## Proteins of histologically normal human skin adjacent to dermatofibrosarcoma protuberans (1 to 398 of 1992)

Dermatofibrosarcoma protuberans is a rare, locally recurrent sarcoma of the dermis, usually driven by a COL1A1-PDGFB gene fusion that makes PDGF-B signalling the target of imatinib. These samples are skin taken from around tumours removed by Mohs micrographic surgery, which checks the margins so that the surrounding tissue is histologically free of tumour. Visible subcutis and fat were trimmed away before the tissue was washed, lysed in urea and digested for label-free mass spectrometry.

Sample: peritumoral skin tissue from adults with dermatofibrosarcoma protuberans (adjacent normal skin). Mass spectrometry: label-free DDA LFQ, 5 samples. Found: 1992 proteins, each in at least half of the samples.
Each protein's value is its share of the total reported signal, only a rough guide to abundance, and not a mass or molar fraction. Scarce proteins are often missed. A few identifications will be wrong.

| symbol | description | share (%) | detected in |
| --- | --- | --- | --- |
| ALB | Albumin | 17 | 5/5 |
| COL6A3 | Collagen alpha-3(VI) chain | 4.2 | 5/5 |
| HBB | Hemoglobin subunit beta | 4.1 | 5/5 |
| COL1A1 | Collagen alpha-1(I) chain | 3.1 | 5/5 |
| DCN | Decorin | 2.9 | 5/5 |
| COL6A1 | Collagen alpha-1(VI) chain | 2.6 | 5/5 |
| LUM | Lumican | 2.5 | 5/5 |
| VIM | Vimentin | 2.5 | 5/5 |
| HBA1 | Hemoglobin subunit alpha | 2.1 | 5/5 |
| OGN | Mimecan | 1.9 | 5/5 |
| TF | Serotransferrin | 1.7 | 5/5 |
| IGHG1 | Immunoglobulin heavy constant gamma 1 | 1.6 | 5/5 |
| PRELP | Prolargin | 1.6 | 5/5 |
| ACTG1 | Actin, cytoplasmic 2 | 1.5 | 5/5 |
| COL1A2 | Collagen alpha-2(I) chain | 1.5 | 5/5 |
| KRT10 | Keratin, type I cytoskeletal 10 | 1.4 | 5/5 |
| SERPINA1 | Alpha-1-antitrypsin | 1.3 | 5/5 |
| AHNAK | Neuroblast differentiation-associated protein AHNAK | 1.1 | 5/5 |
| ANXA2/ANXA2P2 | Annexin A2 | 1.1 | 5/5 |
| KRT1 | Keratin, type II cytoskeletal 1 | 0.94 | 5/5 |
| ACTA2 | Actin, aortic smooth muscle | 0.87 | 5/5 |
| COL6A2 | Collagen alpha-2(VI) chain | 0.75 | 5/5 |
| GAPDH | Glyceraldehyde-3-phosphate dehydrogenase | 0.66 | 5/5 |
| APOA1 | Apolipoprotein A-I | 0.65 | 5/5 |
| C3 | Complement C3 | 0.65 | 5/5 |
| FGG | Fibrinogen gamma chain | 0.59 | 5/5 |
| LMNA | Prelamin-A/C | 0.58 | 5/5 |
| HPX | Hemopexin | 0.55 | 5/5 |
| IGHG2 | Immunoglobulin heavy constant gamma 2 | 0.53 | 5/5 |
| KRT14 | Keratin, type I cytoskeletal 14 | 0.48 | 5/5 |
| FASN | Fatty acid synthase | 0.47 | 5/5 |
| FLNA | Filamin-A | 0.45 | 5/5 |
| FBN1 | Fibrillin-1 | 0.41 | 5/5 |
| TNXB | Tenascin-X | 0.39 | 5/5 |
| TPSAB1/TPSB2 | Tryptase alpha/beta-1 | 0.36 | 5/5 |
| PKM | Pyruvate kinase PKM | 0.36 | 5/5 |
| FGB | Fibrinogen beta chain | 0.34 | 5/5 |
| ORM1 | Alpha-1-acid glycoprotein 1 | 0.34 | 5/5 |
| POSTN | Periostin | 0.33 | 5/5 |
| SPTAN1 | Spectrin alpha chain, non-erythrocytic 1 | 0.32 | 5/5 |
| BGN | Biglycan | 0.32 | 5/5 |
| LGALS7 | Galectin-7 | 0.31 | 5/5 |
| TUBB4B | Tubulin beta-4B chain | 0.31 | 5/5 |
| A2M | Alpha-2-macroglobulin | 0.29 | 5/5 |
| LGALS1 | Galectin-1 | 0.29 | 5/5 |
| APOB | Apolipoprotein B-100 | 0.28 | 5/5 |
| SFN | 14-3-3 protein sigma | 0.27 | 5/5 |
| COL12A1 | Collagen alpha-1(XII) chain | 0.27 | 5/5 |
| HP | Haptoglobin | 0.26 | 5/5 |
| ANXA5 | Annexin A5 | 0.26 | 5/5 |
| COL14A1 | Collagen alpha-1(XIV) chain | 0.26 | 5/5 |
| TUBA1B | Tubulin alpha-1B chain | 0.26 | 5/5 |
| ENO1 | Alpha-enolase | 0.26 | 5/5 |
| DES | Desmin | 0.25 | 5/5 |
| GSN | Gelsolin | 0.25 | 5/5 |
| H2AC20/H2AC18/H2AC14/… | Histone H2A type 2-C | 0.25 | 5/5 |
| H4C1 | Histone H4 | 0.24 | 5/5 |
| KRT2 | Keratin, type II cytoskeletal 2 epidermal | 0.23 | 5/5 |
| ATP5F1B | ATP synthase F(1) complex subunit beta, mitochondrial | 0.22 | 5/5 |
| DPT | Dermatopontin | 0.22 | 5/5 |
| IGHA1 | Immunoglobulin heavy constant alpha 1 | 0.21 | 5/5 |
| H2BC21/H2BC11/H2BC26/… | Histone H2B type 2-E | 0.21 | 5/5 |
| MYH9 | Myosin-9 | 0.21 | 5/5 |
| TPI1 | Triosephosphate isomerase | 0.21 | 5/5 |
| IGKC | Immunoglobulin kappa constant | 0.21 | 5/5 |
| IGLL5/IGLC1 | Immunoglobulin lambda-like polypeptide 5 | 0.21 | 5/5 |
| PPIA | Peptidyl-prolyl cis-trans isomerase A | 0.21 | 5/5 |
| KRT5 | Keratin, type II cytoskeletal 5 | 0.2 | 5/5 |
| TGFBI | Transforming growth factor-beta-induced protein ig-h3 | 0.19 | 5/5 |
| PLEC | Plectin | 0.19 | 5/5 |
| MYL6 | Myosin light polypeptide 6 | 0.19 | 5/5 |
| ACTN1 | Alpha-actinin-1 | 0.19 | 5/5 |
| ANXA1 | Annexin A1 | 0.18 | 5/5 |
| YWHAZ | 14-3-3 protein zeta/delta | 0.18 | 5/5 |
| TAGLN | Transgelin | 0.18 | 5/5 |
| PEBP1 | Phosphatidylethanolamine-binding protein 1 | 0.17 | 5/5 |
| ADH1B | All-trans-retinol dehydrogenase [NAD(+)] ADH1B | 0.17 | 5/5 |
| MYH11 | Myosin-11 | 0.17 | 5/5 |
| EEF1A1/EEF1A1P5 | Elongation factor 1-alpha 1 | 0.17 | 5/5 |
| SPTBN1 | Spectrin beta chain, non-erythrocytic 1 | 0.17 | 5/5 |
| PGK1 | Phosphoglycerate kinase 1 | 0.17 | 5/5 |
| FGA | Fibrinogen alpha chain | 0.17 | 5/5 |
| LDHA | L-lactate dehydrogenase A chain | 0.16 | 5/5 |
| CP | Ceruloplasmin | 0.16 | 5/5 |
| HSPA1B/HSPA1A | Heat shock 70 kDa protein 1B | 0.16 | 5/5 |
| YWHAE | 14-3-3 protein epsilon | 0.15 | 5/5 |
| C4B | Complement C4-B | 0.15 | 5/5 |
| HSPB1 | Heat shock protein beta-1 | 0.15 | 5/5 |
| APOH | Beta-2-glycoprotein 1 | 0.15 | 5/5 |
| GC | Vitamin D-binding protein | 0.15 | 5/5 |
| TLN1 | Talin-1 | 0.15 | 5/5 |
| APOA2 | Apolipoprotein A-II | 0.14 | 5/5 |
| ASPN | Asporin | 0.14 | 5/5 |
| HSP90AA1 | Heat shock protein HSP 90-alpha | 0.14 | 5/5 |
| IQGAP1 | Ras GTPase-activating-like protein IQGAP1 | 0.13 | 5/5 |
| JUP | Junction plakoglobin | 0.13 | 5/5 |
| MFAP4 | Microfibril-associated glycoprotein 4 | 0.13 | 5/5 |
| VCL | Vinculin | 0.13 | 5/5 |
| OLFML1 | Olfactomedin-like protein 1 | 0.13 | 5/5 |
| P4HB | Protein disulfide-isomerase | 0.12 | 5/5 |
| FN1 | Fibronectin | 0.12 | 5/5 |
| PRDX6 | Peroxiredoxin-6 | 0.12 | 5/5 |
| SERPINF1 | Pigment epithelium-derived factor | 0.12 | 5/5 |
| ATP5F1A | ATP synthase F(1) complex subunit alpha, mitochondrial | 0.12 | 5/5 |
| AHSG | Alpha-2-HS-glycoprotein | 0.12 | 5/5 |
| ACTN4 | Alpha-actinin-4 | 0.12 | 5/5 |
| PRDX2 | Peroxiredoxin-2 | 0.12 | 5/5 |
| GDI2 | Rab GDP dissociation inhibitor beta | 0.11 | 5/5 |
| IGHG3 | Immunoglobulin heavy constant gamma 3 | 0.11 | 5/5 |
| FLNB | Filamin-B | 0.11 | 5/5 |
| SERPINC1 | Antithrombin-III | 0.11 | 5/5 |
| DSC1 | Desmocollin-1 | 0.11 | 5/5 |
| CNN1 | Calponin-1 | 0.11 | 5/5 |
| GSTP1 | Glutathione S-transferase P | 0.1 | 5/5 |
| DPYSL2 | Dihydropyrimidinase-related protein 2 | 0.1 | 5/5 |
| CFH | Complement factor H | 0.1 | 5/5 |
| COL3A1 | Collagen alpha-1(III) chain | 0.1 | 5/5 |
| TTR | Transthyretin | 0.1 | 5/5 |
| HSP90B1 | Endoplasmin | 0.1 | 5/5 |
| SOD3 | Extracellular superoxide dismutase [Cu-Zn] | 0.099 | 5/5 |
| TAGLN2 | Transgelin-2 | 0.099 | 5/5 |
| CLTC | Clathrin heavy chain 1 | 0.099 | 5/5 |
| HSPA8 | Heat shock cognate 71 kDa protein | 0.098 | 5/5 |
| AHNAK2 | Protein AHNAK2 | 0.098 | 5/5 |
| PFN1 | Profilin-1 | 0.096 | 5/5 |
| APCS | Serum amyloid P-component | 0.095 | 5/5 |
| EHD2 | EH domain-containing protein 2 | 0.093 | 5/5 |
| DSG1 | Desmoglein-1 | 0.09 | 5/5 |
| ITIH1 | Inter-alpha-trypsin inhibitor heavy chain H1 | 0.089 | 5/5 |
| ANXA6 | Annexin A6 | 0.089 | 5/5 |
| KRT7 | Keratin, type II cytoskeletal 7 | 0.088 | 5/5 |
| CMA1 | Chymase | 0.086 | 5/5 |
| CSE1L | Exportin-2 | 0.084 | 5/5 |
| PLS3 | Plastin-3 | 0.084 | 5/5 |
| F2 | Prothrombin | 0.084 | 5/5 |
| PDIA3 | Protein disulfide-isomerase A3 | 0.083 | 5/5 |
| FBLN1 | Fibulin-1 | 0.083 | 5/5 |
| PRDX1 | Peroxiredoxin-1 | 0.082 | 5/5 |
| CFL1 | Cofilin-1 | 0.082 | 5/5 |
| HNRNPA2B1 | Heterogeneous nuclear ribonucleoproteins A2/B1 | 0.081 | 5/5 |
| CSTB | Cystatin-B | 0.081 | 5/5 |
| HSPG2 | Basement membrane-specific heparan sulfate proteoglycan core protein | 0.08 | 5/5 |
| DSC3 | Desmocollin-3 | 0.079 | 5/5 |
| TPM3 | Tropomyosin alpha-3 chain | 0.078 | 5/5 |
| DYNC1H1 | Cytoplasmic dynein 1 heavy chain 1 | 0.078 | 5/5 |
| KRT19 | Keratin, type I cytoskeletal 19 | 0.076 | 5/5 |
| ATP1A1 | Sodium/potassium-transporting ATPase subunit alpha-1 | 0.076 | 5/5 |
| RNH1 | Ribonuclease inhibitor | 0.074 | 5/5 |
| EEF2 | Elongation factor 2 | 0.074 | 5/5 |
| CASP14 | Caspase-14 | 0.073 | 5/5 |
| FMOD | Fibromodulin | 0.073 | 5/5 |
| TPM1 | Tropomyosin 1 (Alpha), isoform CRA_f | 0.072 | 5/5 |
| LGALS3 | Galectin-3 | 0.072 | 5/5 |
| SERPINB5 | Serpin B5 | 0.072 | 5/5 |
| IGHM | Immunoglobulin heavy constant mu | 0.072 | 5/5 |
| DBI | Acyl-CoA-binding protein | 0.071 | 4/5 |
| PCOLCE | Procollagen C-endopeptidase enhancer 1 | 0.07 | 5/5 |
| LCP1 | Plastin-2 | 0.069 | 5/5 |
| GPI | Glucose-6-phosphate isomerase | 0.069 | 5/5 |
| F13A1 | Coagulation factor XIII A chain | 0.069 | 5/5 |
| HNRNPK | Heterogeneous nuclear ribonucleoprotein K | 0.068 | 5/5 |
| TKT | Transketolase | 0.068 | 5/5 |
| HBD | Hemoglobin subunit delta | 0.067 | 5/5 |
| PGAM1 | Phosphoglycerate mutase 1 | 0.065 | 5/5 |
| APOA4 | Apolipoprotein A-IV | 0.065 | 5/5 |
| PPL | Periplakin | 0.064 | 5/5 |
| HNRNPA1/HNRNPA1L2/HNRNPA1L3 | Heterogeneous nuclear ribonucleoprotein A1 | 0.064 | 5/5 |
| CAT | Catalase | 0.064 | 5/5 |
| VCP | Transitional endoplasmic reticulum ATPase | 0.064 | 5/5 |
| CFB | Complement factor B | 0.064 | 5/5 |
| CLEC3B | Tetranectin | 0.063 | 5/5 |
| CALML5 | Calmodulin-like protein 5 | 0.063 | 5/5 |
| GLUD1 | Glutamate dehydrogenase 1, mitochondrial | 0.063 | 5/5 |
| NCL | Nucleolin | 0.062 | 5/5 |
| LOX | Protein-lysine 6-oxidase | 0.061 | 5/5 |
| CFD | Complement factor D | 0.061 | 5/5 |
| CALM3/CALM2/CALM1 | Calmodulin-3 | 0.06 | 5/5 |
| CBR1 | Carbonyl reductase [NADPH] 1 | 0.06 | 5/5 |
| MDH2 | Malate dehydrogenase, mitochondrial | 0.059 | 5/5 |
| KNG1 | Kininogen-1 | 0.059 | 5/5 |
| ORM2 | Alpha-1-acid glycoprotein 2 | 0.059 | 5/5 |
| A1BG | Alpha-1B-glycoprotein | 0.058 | 5/5 |
| DPYSL3 | Dihydropyrimidinase-related protein 3 | 0.057 | 5/5 |
| DSP | Desmoplakin | 0.057 | 5/5 |
| ABI3BP | Target of Nesh-SH3 | 0.057 | 5/5 |
| CKB | Creatine kinase B-type | 0.056 | 5/5 |
| ALDOA | Fructose-bisphosphate aldolase A | 0.055 | 5/5 |
| VTN | Vitronectin | 0.054 | 5/5 |
| TUBB | Tubulin beta chain | 0.053 | 5/5 |
| AOC3 | Amine oxidase [copper-containing] 3 | 0.053 | 5/5 |
| UBA1 | Ubiquitin-like modifier-activating enzyme 1 | 0.053 | 5/5 |
| ACO2 | Aconitate hydratase, mitochondrial | 0.053 | 5/5 |
| CA1 | Carbonic anhydrase 1 | 0.052 | 5/5 |
| CAVIN1 | Caveolae-associated protein 1 | 0.052 | 5/5 |
| CYB5R3 | NADH-cytochrome b5 reductase 3 | 0.052 | 5/5 |
| NME2 | Nucleoside diphosphate kinase B | 0.051 | 5/5 |
| PYGB | Glycogen phosphorylase, brain form | 0.051 | 5/5 |
| HSPD1 | 60 kDa heat shock protein, mitochondrial | 0.05 | 5/5 |
| FABP4 | Fatty acid-binding protein, adipocyte | 0.05 | 5/5 |
| SOD1 | Superoxide dismutase [Cu-Zn] | 0.05 | 5/5 |
| SERPIND1 | Heparin cofactor 2 | 0.05 | 5/5 |
| ADH5 | Alcohol dehydrogenase class-3 | 0.049 | 5/5 |
| FLG | Filaggrin | 0.049 | 5/5 |
| ITIH2 | Inter-alpha-trypsin inhibitor heavy chain H2 | 0.049 | 5/5 |
| SERPING1 | Plasma protease C1 inhibitor | 0.049 | 5/5 |
| VCAN | Versican core protein | 0.049 | 5/5 |
| MYL12A/MYL12B | Myosin regulatory light chain 12A | 0.049 | 5/5 |
| MSN | Moesin | 0.048 | 5/5 |
| CTSD | Cathepsin D | 0.047 | 5/5 |
| HSP90AB1 | Heat shock protein HSP 90-beta | 0.047 | 5/5 |
| CSRP1 | Cysteine and glycine-rich protein 1 | 0.047 | 5/5 |
| FBLN2 | Fibulin-2 | 0.047 | 5/5 |
| AZGP1 | Zinc-alpha-2-glycoprotein | 0.047 | 5/5 |
| YWHAB | 14-3-3 protein beta/alpha | 0.047 | 5/5 |
| VAT1 | Synaptic vesicle membrane protein VAT-1 homolog | 0.046 | 5/5 |
| NPM1 | Nucleophosmin | 0.045 | 5/5 |
| PLG | Plasminogen | 0.044 | 5/5 |
| OLFML3 | Olfactomedin-like protein 3 | 0.044 | 5/5 |
| SELENBP1 | Methanethiol oxidase | 0.044 | 5/5 |
| ARHGDIA | Rho GDP-dissociation inhibitor 1 | 0.042 | 5/5 |
| GSTM3 | Glutathione S-transferase Mu 3 | 0.041 | 5/5 |
| PARK7 | Parkinson disease protein 7 | 0.041 | 5/5 |
| AMBP | Protein AMBP | 0.041 | 5/5 |
| HADHA | Trifunctional enzyme subunit alpha, mitochondrial | 0.04 | 5/5 |
| HSPA5 | Endoplasmic reticulum chaperone BiP | 0.04 | 5/5 |
| TPM2 | Tropomyosin beta chain | 0.04 | 5/5 |
| TUBB2A/TUBB2B | Tubulin beta-2A chain | 0.04 | 5/5 |
| NPEPPS | Puromycin-sensitive aminopeptidase | 0.039 | 5/5 |
| PPIB | Peptidyl-prolyl cis-trans isomerase B | 0.039 | 4/5 |
| ITIH4 | Inter-alpha-trypsin inhibitor heavy chain H4 | 0.038 | 5/5 |
| HMGCS1 | Hydroxymethylglutaryl-CoA synthase, cytoplasmic | 0.038 | 4/5 |
| CPA3 | Mast cell carboxypeptidase A | 0.038 | 5/5 |
| CA2 | Carbonic anhydrase 2 | 0.038 | 5/5 |
| CAPN1 | Calpain-1 catalytic subunit | 0.038 | 5/5 |
| KRT8 | Keratin, type II cytoskeletal 8 | 0.038 | 5/5 |
| COL5A2 | Collagen alpha-2(V) chain | 0.037 | 5/5 |
| TPM4 | Tropomyosin alpha-4 chain | 0.037 | 5/5 |
| CLIC1 | Chloride intracellular channel protein 1 | 0.036 | 5/5 |
| KRT15 | Keratin, type I cytoskeletal 15 | 0.036 | 5/5 |
| ACSL1 | Long-chain-fatty-acid--CoA ligase 1 | 0.036 | 5/5 |
| PRDX5 | Peroxiredoxin-5, mitochondrial | 0.036 | 5/5 |
| GANAB | Neutral alpha-glucosidase AB | 0.036 | 5/5 |
| IDH2 | Isocitrate dehydrogenase [NADP], mitochondrial | 0.036 | 5/5 |
| ARF4 | ADP-ribosylation factor 4 | 0.035 | 5/5 |
| CALR | Calreticulin | 0.035 | 5/5 |
| GNB1 | Guanine nucleotide-binding protein G(I)/G(S)/G(T) subunit beta-1 | 0.035 | 5/5 |
| SERPINH1 | Serpin H1 | 0.035 | 5/5 |
| NDRG1 | Protein NDRG1 | 0.035 | 5/5 |
| RPLP2 | Large ribosomal subunit protein P2 | 0.035 | 5/5 |
| KRTDAP | Keratinocyte differentiation-associated protein | 0.035 | 5/5 |
| SERPINA3 | Alpha-1-antichymotrypsin | 0.035 | 5/5 |
| XRCC6 | X-ray repair cross-complementing protein 6 | 0.035 | 5/5 |
| ANXA4 | Annexin A4 | 0.034 | 5/5 |
| SBSN | Suprabasin | 0.034 | 5/5 |
| H1-2/H1-3/H1-1 | Histone H1.2 | 0.034 | 5/5 |
| EMILIN1 | EMILIN-1 | 0.034 | 5/5 |
| CAP1 | Adenylyl cyclase-associated protein 1 | 0.034 | 5/5 |
| EPHX1 | Epoxide hydrolase 1 | 0.034 | 5/5 |
| CTSG | Cathepsin G | 0.034 | 5/5 |
| HNRNPH1 | Heterogeneous nuclear ribonucleoprotein H | 0.034 | 5/5 |
| MDH1 | Malate dehydrogenase, cytoplasmic | 0.033 | 5/5 |
| CD44 | CD44 antigen | 0.033 | 5/5 |
| TXN | Thioredoxin | 0.033 | 5/5 |
| MAP4 | Microtubule-associated protein 4 | 0.033 | 5/5 |
| S100A10 | Protein S100-A10 | 0.033 | 5/5 |
| IGKV3-20 | Immunoglobulin kappa variable 3-20 | 0.032 | 4/5 |
| LRP1 | Prolow-density lipoprotein receptor-related protein 1 | 0.032 | 5/5 |
| HSPE1 | 10 kDa heat shock protein, mitochondrial | 0.032 | 5/5 |
| TALDO1 | Transaldolase | 0.032 | 5/5 |
| ITGB1 | Integrin beta-1 | 0.032 | 5/5 |
| YWHAQ | 14-3-3 protein theta | 0.031 | 5/5 |
| RAB1B | Ras-related protein Rab-1B | 0.031 | 5/5 |
| GNAI2 | Guanine nucleotide-binding protein G(i) subunit alpha-2 | 0.031 | 5/5 |
| MYO1C | Unconventional myosin-Ic | 0.031 | 5/5 |
| WDR1 | WD repeat-containing protein 1 | 0.031 | 5/5 |
| MYH10 | Myosin-10 | 0.031 | 5/5 |
| FSCN1 | Fascin | 0.031 | 5/5 |
| PTBP1 | Polypyrimidine tract-binding protein 1 | 0.031 | 5/5 |
| CCT3 | T-complex protein 1 subunit gamma | 0.031 | 5/5 |
| XRCC5 | X-ray repair cross-complementing protein 5 | 0.031 | 5/5 |
| PRDX3 | Thioredoxin-dependent peroxide reductase, mitochondrial | 0.031 | 5/5 |
| PKP1 | Plakophilin-1 | 0.031 | 5/5 |
| EIF5A/EIF5AL1 | Eukaryotic translation initiation factor 5A-1 | 0.031 | 5/5 |
| RPS27A/UBA52 | Ubiquitin-ribosomal protein eS31 fusion protein | 0.03 | 5/5 |
| COL18A1 | Collagen alpha-1(XVIII) chain | 0.03 | 5/5 |
| RAN | GTP-binding nuclear protein Ran | 0.03 | 5/5 |
| DCD | Dermcidin | 0.03 | 5/5 |
| CAPNS1 | Calpain small subunit 1 | 0.03 | 5/5 |
| COL5A1 | Collagen alpha-1(V) chain | 0.03 | 5/5 |
| ANPEP | Aminopeptidase N | 0.029 | 5/5 |
| SLC4A1 | Band 3 anion transport protein | 0.029 | 5/5 |
| FABP5 | Fatty acid-binding protein 5 | 0.029 | 5/5 |
| CAPG | Macrophage-capping protein | 0.029 | 5/5 |
| PCBP1 | Poly(rC)-binding protein 1 | 0.029 | 5/5 |
| AGT | Angiotensinogen | 0.028 | 5/5 |
| PGM1 | Phosphoglucomutase-1 | 0.028 | 5/5 |
| CKAP4 | Cytoskeleton-associated protein 4 | 0.028 | 5/5 |
| IGHG4 | Immunoglobulin heavy constant gamma 4 | 0.028 | 5/5 |
| CANX | Calnexin | 0.028 | 5/5 |
| HNRNPA3 | Heterogeneous nuclear ribonucleoprotein A3 | 0.028 | 5/5 |
| PDCD6IP | Programmed cell death 6-interacting protein | 0.027 | 5/5 |
| FAM180B | Protein FAM180B | 0.027 | 5/5 |
| PRKCSH | Glucosidase 2 subunit beta | 0.027 | 5/5 |
| ALDH1A1 | Aldehyde dehydrogenase 1A1 | 0.027 | 5/5 |
| AKR1C1 | Aldo-keto reductase family 1 member C1 | 0.027 | 5/5 |
| BLVRB | Flavin reductase (NADPH) | 0.027 | 5/5 |
| ATL3 | Atlastin-3 | 0.027 | 5/5 |
| PIP | Prolactin-inducible protein | 0.027 | 5/5 |
| PGD | 6-phosphogluconate dehydrogenase, decarboxylating | 0.026 | 5/5 |
| KPNB1 | Importin subunit beta-1 | 0.026 | 5/5 |
| LAMB2 | Laminin subunit beta-2 | 0.026 | 5/5 |
| RHOA | Transforming protein RhoA | 0.026 | 5/5 |
| AEBP1 | Adipocyte enhancer-binding protein 1 | 0.026 | 5/5 |
| IGKV2D-28/IGKV2-28 | Immunoglobulin kappa variable 2D-28 | 0.026 | 5/5 |
| CAPZA2 | F-actin-capping protein subunit alpha-2 | 0.026 | 5/5 |
| PLIN3 | Perilipin-3 | 0.025 | 5/5 |
| CAPZB | F-actin-capping protein subunit beta | 0.025 | 5/5 |
| FKBP1A | Peptidyl-prolyl cis-trans isomerase FKBP1A | 0.025 | 5/5 |
| FLG2 | Filaggrin-2 | 0.025 | 5/5 |
| ACO1 | Cytoplasmic aconitate hydratase | 0.025 | 5/5 |
| LAMC1 | Laminin subunit gamma-1 | 0.025 | 5/5 |
| RPN1 | Dolichyl-diphosphooligosaccharide--protein glycosyltransferase subunit 1 | 0.025 | 5/5 |
| CCT5 | T-complex protein 1 subunit epsilon | 0.025 | 5/5 |
| APMAP | Adipocyte plasma membrane-associated protein | 0.025 | 5/5 |
| PDIA6 | Protein disulfide-isomerase A6 | 0.025 | 5/5 |
| EFEMP1 | EGF-containing fibulin-like extracellular matrix protein 1 | 0.025 | 5/5 |
| MYOF | Myoferlin | 0.025 | 5/5 |
| ARPC2 | Actin-related protein 2/3 complex subunit 2 | 0.024 | 5/5 |
| ABHD14B | Putative protein-lysine deacylase ABHD14B | 0.024 | 5/5 |
| ARL6IP5 | PRA1 family protein 3 | 0.024 | 5/5 |
| ALDH9A1 | 4-trimethylaminobutyraldehyde dehydrogenase | 0.024 | 5/5 |
| APOD | Apolipoprotein D | 0.024 | 5/5 |
| CALU | Calumenin | 0.024 | 5/5 |
| CNDP2 | Cytosolic non-specific dipeptidase | 0.024 | 5/5 |
| PPP2R1A | Serine/threonine-protein phosphatase 2A 65 kDa regulatory subunit A alpha isoform | 0.023 | 5/5 |
| PSME1 | Proteasome activator complex subunit 1 | 0.023 | 5/5 |
| EIF4A2 | Eukaryotic initiation factor 4A-II | 0.023 | 5/5 |
| CAPN2 | Calpain-2 catalytic subunit | 0.023 | 5/5 |
| CFI | Complement factor I | 0.023 | 5/5 |
| ACTR3 | Actin-related protein 3 | 0.023 | 5/5 |
| TNC | Tenascin | 0.022 | 5/5 |
| C1S | Complement C1s subcomponent | 0.022 | 5/5 |
| RPSA | Small ribosomal subunit protein uS2 | 0.022 | 5/5 |
| EPPK1 | Epiplakin | 0.022 | 5/5 |
| GLO1 | Lactoylglutathione lyase | 0.022 | 5/5 |
| LMNB2 | Lamin-B2 | 0.022 | 5/5 |
| TPPP3 | Tubulin polymerization-promoting protein family member 3 | 0.022 | 5/5 |
| HNRNPU | Heterogeneous nuclear ribonucleoprotein U | 0.022 | 5/5 |
| SEPTIN7 | Septin-7 | 0.022 | 5/5 |
| SAMHD1 | Deoxynucleoside triphosphate triphosphohydrolase SAMHD1 | 0.022 | 5/5 |
| PSAP | Prosaposin | 0.022 | 5/5 |
| SLC25A6 | ADP/ATP translocase 3 | 0.022 | 5/5 |
| IGKV1-33/IGKV1D-33 | Immunoglobulin kappa variable 1-33 | 0.022 | 4/5 |
| LTA4H | Leukotriene A-4 hydrolase | 0.022 | 5/5 |
| CRYAB | Alpha-crystallin B chain | 0.021 | 5/5 |
| CAND1 | Cullin-associated NEDD8-dissociated protein 1 | 0.021 | 5/5 |
| RPS3 | Small ribosomal subunit protein uS3 | 0.021 | 5/5 |
| CTNNA1 | Catenin alpha-1 | 0.021 | 5/5 |
| SERPINA4 | Kallistatin | 0.021 | 5/5 |
| AP2B1 | AP-2 complex subunit beta | 0.021 | 5/5 |
| NIBAN2 | Protein Niban 2 | 0.021 | 5/5 |
| PPA1 | Inorganic pyrophosphatase | 0.021 | 5/5 |
| EIF4A1 | Eukaryotic initiation factor 4A-I | 0.021 | 5/5 |
| ESD | S-formylglutathione hydrolase | 0.021 | 5/5 |
| TYMP | Thymidine phosphorylase | 0.021 | 5/5 |
| MIF | Macrophage migration inhibitory factor | 0.021 | 5/5 |
| AKR1A1 | Aldo-keto reductase family 1 member A1 | 0.021 | 5/5 |
| MRC2 | C-type mannose receptor 2 | 0.021 | 5/5 |
| CAST | Calpastatin | 0.02 | 5/5 |
| APOE | Apolipoprotein E | 0.02 | 5/5 |
| CCT6A | T-complex protein 1 subunit zeta | 0.02 | 5/5 |
| SND1 | Staphylococcal nuclease domain-containing protein 1 | 0.02 | 5/5 |
| EEF1G | Elongation factor 1-gamma | 0.02 | 5/5 |
| RTN4 | Reticulon-4 | 0.02 | 5/5 |
| IDH1 | Isocitrate dehydrogenase [NADP] cytoplasmic | 0.02 | 5/5 |
| CCT2 | T-complex protein 1 subunit beta | 0.02 | 5/5 |
| KRT79 | Keratin, type II cytoskeletal 79 | 0.02 | 4/5 |
| VWF | von Willebrand factor | 0.02 | 5/5 |
| FBLN5 | Fibulin-5 | 0.02 | 5/5 |
| GPNMB | Transmembrane glycoprotein NMB | 0.02 | 4/5 |
| DECR1 | 2,4-dienoyl-CoA reductase [(3E)-enoyl-CoA-producing], mitochondrial | 0.02 | 5/5 |
| RACK1 | Small ribosomal subunit protein RACK1 | 0.02 | 5/5 |
| SPTB | Spectrin beta chain, erythrocytic | 0.02 | 5/5 |
| LDHB | L-lactate dehydrogenase B chain | 0.019 | 5/5 |
| RAP1B/RAP1BL | Ras-related protein Rap-1b | 0.019 | 5/5 |
| C5 | Complement C5 | 0.019 | 5/5 |
| ARHGAP1 | Rho GTPase-activating protein 1 | 0.019 | 5/5 |
| USP5 | Ubiquitin carboxyl-terminal hydrolase 5 | 0.019 | 5/5 |
| ACLY | ATP-citrate synthase | 0.019 | 5/5 |
| RAC1/RAC3/RAC2 | Ras-related C3 botulinum toxin substrate 1 | 0.019 | 5/5 |
| LAMA4 | Laminin subunit alpha-4 | 0.019 | 5/5 |
| RAB7A | Ras-related protein Rab-7a | 0.019 | 5/5 |
| TRIM29 | Tripartite motif-containing protein 29 | 0.018 | 5/5 |
| DDX39B | Spliceosome RNA helicase DDX39B | 0.018 | 5/5 |
| GOT2 | Aspartate aminotransferase, mitochondrial | 0.018 | 5/5 |
| SPTA1 | Spectrin alpha chain, erythrocytic 1 | 0.018 | 5/5 |
| SSB | Lupus La protein | 0.018 | 5/5 |
| PAFAH1B2 | Platelet-activating factor acetylhydrolase IB subunit alpha2 | 0.018 | 5/5 |

Dermal extracellular matrix dominates, with collagens I and VI and the small leucine-rich proteoglycans decorin, lumican, mimecan and prolargin high in the ranking. Albumin, haemoglobin, transferrin and immunoglobulins are abundant because the tissue holds blood and interstitial fluid. Epidermal keratins 1, 10 and 14 and galectin-7 reflect the epidermis, and mast cell tryptase is also detected.